## RNA-binding (RRM/RBD/RNP motifs) family protein (At1g13190), Arabidopsis thaliana

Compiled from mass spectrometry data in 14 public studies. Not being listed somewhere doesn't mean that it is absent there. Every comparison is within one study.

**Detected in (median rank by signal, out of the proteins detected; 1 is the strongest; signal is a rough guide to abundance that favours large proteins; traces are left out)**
  seed; no. 3800 of 7800 (1 study)
  whole plant; no. 5100 of 10000 (1 study)
  root; no. 4400 of 7100 (4 studies, 2100 to 4700)

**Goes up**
  seedlings of Arabidopsis thaliana Col-0 | 150 mM NaCl for 2 days vs untreated, in Col-0 | 1.8-fold (n=3)

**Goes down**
  Arabidopsis thaliana plants | nitrogen starvation vs control with nitrogen, in atg7 knockout | 1.5-fold (n=4)

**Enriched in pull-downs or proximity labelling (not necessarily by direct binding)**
  streptavidin-enriched biotinylated proteins from aerial parts of estradiol-induced transgenic Arabidopsis thaliana plants | MKK1-TurboID pull-down vs TurboID alone | quantified only in MKK1-TurboID (n=3)
  streptavidin-enriched biotinylated proteins from aerial parts of estradiol-induced transgenic Arabidopsis thaliana plants | MKK2-TurboID pull-down vs TurboID alone | quantified only in MKK2-TurboID (n=3)
  streptavidin pull-downs from biotin-treated 7-day-old Arabidopsis thaliana seedlings | GBPL3-TurboID-3HA pull-down vs wild-type control pull-down | quantified only in GBPL3 bait (n=2)
  anti-GFP pull-downs from Arabidopsis thaliana seedlings | GFP-AGO1 pull-down vs Col-0 (no GFP) control pull-down, both after 1 h at 37°C | 9.5-fold (n=4)
  streptavidin pull-downs from 10-day-old Arabidopsis thaliana seedlings | ACINUS-TurboID vs TurboID-YFP control | 11-fold (n=3)
  streptavidin pull-downs from 10-day-old Arabidopsis thaliana seedlings | ACINUSΔRSB-TurboID vs TurboID-YFP control | 2.3-fold (n=3)
  streptavidin pull-downs from 10-day-old Arabidopsis thaliana seedlings | PININ-TurboID vs TurboID-YFP control | 6.5-fold (n=3)
  streptavidin pull-downs from 10-day-old Arabidopsis thaliana seedlings | SR45-TurboID vs TurboID-YFP control | 7.3-fold (n=3)
  streptavidin pull-downs from biotin-treated Arabidopsis thaliana seedlings expressing TurboID fusions | RSB-TurboID pull-down vs YFP-TurboID control | 5.9-fold (n=3)
  shoots of 3-week-old Arabidopsis thaliana seedlings | 5PCP-InsP5 bead pull-down vs control beads | quantified only in InsP7 analog beads (n=2)